# Clu – Clusterin in Rattus norvegicus [P05371]

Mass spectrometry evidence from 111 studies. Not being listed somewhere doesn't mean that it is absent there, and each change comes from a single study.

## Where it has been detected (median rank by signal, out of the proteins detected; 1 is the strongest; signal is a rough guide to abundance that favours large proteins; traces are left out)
liver microtissues; #15 of 880 (1 study)
neurointermediate lobe of pituitary; #80 of 7400 (2 studies, 58 to 100)
cerebrospinal fluid; #26 of 730 (2 studies, 20 to 31)
left atrium; #140 of 5600 (1 study)
blood serum; #55 of 660 (2 studies, 54 to 56)
right atrium; #170 of 5700 (1 study)
blood; #89 of 1400 (1 study)
urine; #110 of 1900 (1 study)
blood plasma; #54 of 230 (3 studies, 41 to 75)
saliva; #89 of 360 (1 study)
hypothalamus; #44 of 77 (1 study)
cochlea; #240 of 2000 (1 study)
visual cortex; #300 of 1900 (1 study)
bronchoalveolar lavage fluid; #160 of 470 (1 study)
testis; #440 of 3000 (4 studies, 300 to 600)
Sertoli cells; #580 of 4400 (1 study)
cultured neuronal cells; #700 of 6300 (1 study)
atrial cardiomyocytes; #610 of 4400 (1 study)
cerebral cortex; #590 of 3900 (1 study)
left ventricle; #690 of 5400 (1 study)
cardiomyocytes; #610 of 4000 (3 studies, 250 to 690)
glomerulus; #860 of 6200 (1 study)
right ventricle; #670 of 3200 (2 studies, 650 to 680)
cortical neurons; #850 of 4700 (1 study)
lung; #900 of 5100 (3 studies, 740 to 1500)
lateral septum; #820 of 3800 (1 study)
medial prefrontal cortex; #910 of 4500 (1 study)
prostate; #930 of 3900 (1 study)
hippocampus; #1000 of 4400 (9 studies, middle half 920 to 1400)
heart; #710 of 2100 (11 studies, middle half 620 to 900)
spermatocytes; #1100 of 4300 (1 study)
spermatids; #1100 of 4200 (1 study)
heart left ventricle; #1100 of 3300 (4 studies, 880 to 1400)
spleen; #970 of 2600 (1 study)
cardiomyocyte-neuron co-culture; #950 of 2500 (1 study)
nucleus accumbens; #1500 of 5900 (2 studies, 1200 to 1800)
medial amygdala; #1300 of 4500 (1 study)
cerebellar white matter; #1400 of 4900 (1 study)
heart ventricle; #930 of 2100 (1 study)
trigeminal ganglion; #1400 of 4800 (1 study)
brain; #1200 of 3200 (9 studies, middle half 970 to 1400)
neocortex; #1200 of 3300 (1 study)
submandibular gland; #1600 of 4700 (1 study)
frontal cortex; #1800 of 5800 (2 studies, 1700 to 1800)
spinal dorsal horn; #970 of 1700 (1 study)
spinal cord; #1800 of 5500 (4 studies, 950 to 2600)
kidney; #1500 of 4000 (6 studies, 1000 to 3200)
biotube graft; #990 of 1600 (1 study)
cerebellum molecular layer; #1800 of 5100 (1 study)
INS-1 cells; #1800 of 5000 (1 study)
skeletal muscle; #1100 of 1700 (1 study)
liver; #1500 of 3100 (10 studies, middle half 1100 to 1800)
PC12 cells; #1800 of 3700 (2 studies, 1300 to 2400)
primitive heart tube; #2700 of 7100 (1 study)
heart primordium; #2800 of 7200 (1 study)
INS-1E cells; #3600 of 10000 (1 study)
kidney tubules; #3600 of 5900 (1 study)
bone marrow mesenchymal stromal cells; #4500 of 7300 (1 study)

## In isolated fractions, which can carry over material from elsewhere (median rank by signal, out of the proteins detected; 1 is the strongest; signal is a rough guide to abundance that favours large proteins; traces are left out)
cultured neuronal cells, culture medium; #13 of 2900 (1 study)
neonatal ventricular myocytes, culture medium; #9 of 620 (1 study)
blood plasma, depleted of abundant proteins; #43 of 2900 (2 studies, 42 to 44)
PC12 cells, culture medium; #46 of 1600 (2 studies, 38 to 54)
cortical neurons, cell surface; #37 of 830 (1 study)
primary hepatocytes, culture medium; #37 of 720 (1 study)
C6 cells, extracellular vesicles; #18 of 140 (1 study)
C6 cells, culture medium; #60 of 630 (1 study)
cardiomyocytes, membranes and myofilaments; #180 of 1500 (1 study)
spermatids, manchette; #250 of 1700 (1 study)
right ventricle, mitochondria; #550 of 2500 (1 study)
liver, microsomes; #1100 of 5400 (1 study)
hippocampus, synaptoneurosomes; #900 of 3800 (1 study)
INS-1E cells, nucleus; #1500 of 9300 (1 study)
brain, synaptic vesicles; #880 of 3200 (1 study)
frontal cortex, synaptosomes; #1500 of 6700 (1 study)
INS-1E cells, membranes; #2300 of 9300 (1 study)

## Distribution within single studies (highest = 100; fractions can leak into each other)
left atrium 100, right atrium 75, left ventricle 17, right ventricle 16
testis 100, heart 66, lung 31, brain 27, down to skeletal muscle 14
testis 100, lung 54, kidney 25, skeletal muscle 9
fractions of INS-1E cells: nucleus 100, membranes 35, whole 22, cytoplasm 3

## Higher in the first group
blood serum of adult rats | Walker 256 tumour-bearing vs healthy control, both sedentary | 2.3x (n=5)
blood serum of adult rats | trained Walker 256 tumour-bearing vs healthy sedentary control | 2.5x (n=5)
right brain hemisphere of postnatal day 7 Wistar rat pups | hypoxia-ischemia with placebo vs sham surgery | 1.5x (n=12)
right cerebral cortex of adult rats | MCAO with 7 days reperfusion vs sham | 2.3x (n=4)
right cerebral cortex of adult rats | MCAO with 14 days reperfusion vs sham | 3x (n=4)
heart tissue of rats | myocardial infarction vs sham operation, 15 days after operation | 1.8x (n=3)
left ventricular myocardium of adult male Sprague-Dawley rats | 4 h after 13.5 min ischemia-reperfusion vs early time point, without preconditioning | 2.5x (n=8)
hippocampus of young (1.5-month-old) male rats | NHE6 knockout vs wild type | 2.3x (n=7)
hippocampus of 8.5-month-old male rats | NHE6 knockout vs wild type | 1.9x (n=7)
membrane-enriched fraction of rat L6 myoblast cell line differentiated into myotubes | 3 days of differentiation vs undifferentiated myoblasts | 2.1x (n=3)
membrane-enriched fraction of rat L6 myoblast cell line differentiated into myotubes | 7-day myotubes vs undifferentiated myoblasts | 5.9x (n=3)
liver of rats | ZSF1 obese HFpEF vs WKY control | 1.7x (n=5)
lung tissue of rats | 3 h after oleic acid vs before treatment | 3.5x (n=3)
lung tissue of rats | 6 h after oleic acid vs before treatment | 3x (n=3)
secreted proteins in the culture medium of rat PC12 cells | VAMP7 knockout vs wild type | 5.5x (n=3)
primary cells from DMBA-induced mammary tumours of female Wistar rats, expanded in culture | 3D spheroid culture vs 2D monolayer culture | 3.7x (n=5)
spinal cord of adult Sprague-Dawley rats | cryoapplication spinal cord injury site vs intact (15 h) | 3.2x (n=2)

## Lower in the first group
precision-cut liver slices from adult Wistar rats cultured ex vivo | collagenase (24 h) vs untreated | 3x (n=3)
precision-cut liver slices from adult Wistar rats cultured ex vivo | collagenase plus benzonase (24 h) vs untreated | 2.6x (n=3)
rat 3D liver microtissues (spheroids of hepatocytes) | 750 µM phenobarbital (72 h) vs untreated | 1.4x (n=4)
neonatal rat ventricular myocytes in culture | Tbx18 transduction vs GFP transduction | 1.3x (n=5)
rat primary oligodendrocyte precursor cells differentiated into oligodendrocytes in culture for 72 h after siRNA electroporation | Fbxw7 siRNA knockdown vs non-targeting control siRNA | 1.3x (n=5)
retina of Sprague Dawley rats with episcleral vein occlusion-induced elevated intraocular pressure | anti-HMGB1 antibody vs control IgG, intravitreal injection | quantified only in control IgG (n=5)

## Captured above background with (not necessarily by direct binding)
streptavidin pull-downs of pacSph-labelled sphingolipid-protein complexes from Sgpl1-knockout rat Ins1E cells | UV crosslinking vs no UV, after pacSph labelling | 6.4x (n=4, technical repeats)

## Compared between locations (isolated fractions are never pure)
Rattus norvegicus brain | synaptic vesicle fraction vs synaptosome fraction | 1.5x higher (n=3)
Rattus norvegicus INS-1E cells | cytoplasm vs total lysate | 10x lower (n=3)
Rattus norvegicus INS-1E cells | nucleus vs total lysate | 4.3x higher (n=3)
Rattus norvegicus | tubules vs glomeruli, after ex vivo perifusion | 20x lower (n=3)
heart tissue of rats | left atrium vs left ventricle | 5.7x higher (n=3)
Rattus norvegicus | lung vs kidney | 2x higher (n=4)
Rattus norvegicus | skeletal muscle vs liver, both fresh frozen | 1.7x higher (n=4)
heart tissue of rats | right atrium vs right ventricle | 4.7x higher (n=3)
Rattus norvegicus | skeletal muscle vs heart | 4.1x lower (n=8, technical repeats)
Rattus norvegicus | leg muscle vs kidney | 2.3x lower (n=4)
Rattus norvegicus | testis vs liver, both fresh frozen | 6.4x higher (n=4)
Rattus norvegicus | testis vs kidney | 4.2x higher (n=4)
Rattus norvegicus | testis vs liver | 3.2x higher (n=3)